Title: Arabidopsis thaliana Zinc finger CCCH domain-containing protein 1 (At1g01350)

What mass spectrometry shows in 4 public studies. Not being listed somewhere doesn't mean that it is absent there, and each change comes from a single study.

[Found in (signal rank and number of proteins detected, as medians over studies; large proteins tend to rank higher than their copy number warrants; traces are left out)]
- whole plant [#3500 of 10000 (1 study)]
- seedling [#3200 of 5800 (1 study)]

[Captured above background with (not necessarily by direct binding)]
- GBPL3-TurboID-3HA pull-down vs wild-type control pull-down [streptavidin pull-downs from biotin-treated 7-day-old Arabidopsis thaliana seedlings]: quantified only in GBPL3 bait (n=2)
- ACINUS-VENUS-TurboID pull-down vs YFP-TurboID control pull-down [anti-GFP pull-downs from nucleus-enriched extracts of 10-day-old Arabidopsis thaliana seedlings]: quantified only in ACINUS bait (n=3)